Title: SP_1230 (phosphopantothenate--cysteine ligase), Streptococcus pneumoniae [sp_1230]

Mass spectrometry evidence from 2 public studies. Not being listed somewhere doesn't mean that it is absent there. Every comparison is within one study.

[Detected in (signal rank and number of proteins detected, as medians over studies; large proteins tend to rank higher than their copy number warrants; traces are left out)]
* cultured cells	#630 of 1100 (2 studies, 540 to 720)

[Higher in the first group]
* in vivo-mimicking metal medium (IVM-CDM) vs standard CDM — Streptococcus pneumoniae strain BHN100 cultured to exponential phase — 1.5× (n=3)
* in vivo-mimicking metal medium (IVM-CDM) vs standard CDM — Streptococcus pneumoniae strain BHN418 cultured to exponential phase — 2× (n=3)